== Rac family small GTPase 1 (RAC1) in Sus scrofa ==

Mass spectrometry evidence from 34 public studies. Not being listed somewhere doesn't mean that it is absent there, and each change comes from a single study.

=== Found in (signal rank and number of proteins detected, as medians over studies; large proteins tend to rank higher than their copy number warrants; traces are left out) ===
• airway leukocytes	rank 170 of 2400 (1 study)
• lung	rank 230 of 4200 (2 studies, 82 to 380)
• pancreas	rank 380 of 6500 (2 studies, 360 to 410)
• lung lower lobe	rank 290 of 3200 (1 study)
• lung upper lobe	rank 310 of 2900 (1 study)
• glomerulus	rank 210 of 1400 (1 study)
• cecum	rank 370 of 3500 (1 study)
• proximal colon	rank 430 of 3500 (1 study)
• pituitary gland	rank 580 of 6400 (1 study)
• lung	rank 540 of 4600 (1 study)
• artery	rank 380 of 2100 (1 study)
• longissimus dorsi muscle	rank 600 of 5100 (1 study)
• endometrium	rank 610 of 5100 (1 study)
• heart	rank 480 of 2400 (1 study)
• IPEC-J2 cells (Sus scrofa with Salmonella enterica)	rank 470 of 2100 (1 study)
• IPEC-J2 cells	rank 490 of 2000 (1 study)
• distal colon	rank 620 of 3200 (1 study)
• pancreatic ductal organoids	rank 1100 of 8300 (1 study)
• granulosa cells	rank 690 of 3100 (1 study)
• anterior pituitary cells	rank 1100 of 6400 (1 study)
• jejunum	rank 510 of 1300 (1 study)
• duodenum	rank 840 of 3500 (1 study)
• jejunum (Sus scrofa domesticus with Porcine epidemic diarrhea virus)	rank 520 of 1300 (1 study)
• liver	rank 940 of 3700 (2 studies, 640 to 1200)
• cerebral cortex	rank 1000 of 4600 (1 study)
• heart left ventricle	rank 790 of 2400 (2 studies, 770 to 800)
• fermented sausage (Sus scrofa with Lactococcus lactis)	rank 730 of 1900 (1 study)
• caudate nucleus	rank 1200 of 5100 (1 study)
• kidney	rank 1000 of 3300 (1 study)
• breast	rank 910 of 2200 (1 study)
• skeletal muscle	rank 870 of 1900 (2 studies, 500 to 1200)
• blood plasma	rank 660 of 1000 (1 study)
• ileum	rank 1500 of 3300 (1 study)
• sperm	rank 1100 of 1800 (1 study)
• jejunum	rank 2100 of 3500 (1 study)
• stomach pylorus	rank 2000 of 3000 (1 study)

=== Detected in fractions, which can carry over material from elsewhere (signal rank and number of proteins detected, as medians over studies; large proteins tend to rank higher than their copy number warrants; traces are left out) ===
• gastric parietal cells, tubulovesicles	rank 29 of 2400 (1 study)
• gastric parietal cells, stimulation-associated vesicles	rank 68 of 2400 (1 study)
• seminal plasma, extracellular vesicles	rank 63 of 1500 (4 studies, 13 to 87)
• stomach, extracellular matrix	rank 100 of 560 (1 study)
• artery, decellularized extracellular matrix	rank 460 of 2400 (1 study)